alanine transaminase (TCDM_05026) in Trypanosoma cruzi

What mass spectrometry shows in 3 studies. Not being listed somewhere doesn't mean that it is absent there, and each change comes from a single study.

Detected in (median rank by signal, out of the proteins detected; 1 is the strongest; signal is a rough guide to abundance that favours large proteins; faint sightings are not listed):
• cultured cells [rank 140 of 3200 (3 studies, 94 to 480)]
• cultured cells (Trypanosoma cruzi with Rattus norvegicus) [rank 270 of 3100 (1 study)]
• cultured cells [rank 630 of 1900 (1 study)]

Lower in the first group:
• amastigotes vs epimastigotes, in Trypanosoma cruzi Sylvio X10 amastigotes purified from infected H9-C2 cardiomyocyte cultures vs Trypanosoma cruzi Sylvio X10 epimastigotes from axenic culture: 1.4× (n=4)
• cell-derived trypomastigotes vs epimastigotes, in Trypanosoma cruzi Sylvio X10 cell culture-derived trypomastigotes from infected H9-C2 cardiomyocyte cultures vs Trypanosoma cruzi Sylvio X10 epimastigotes from axenic culture: 1.5× (n=4)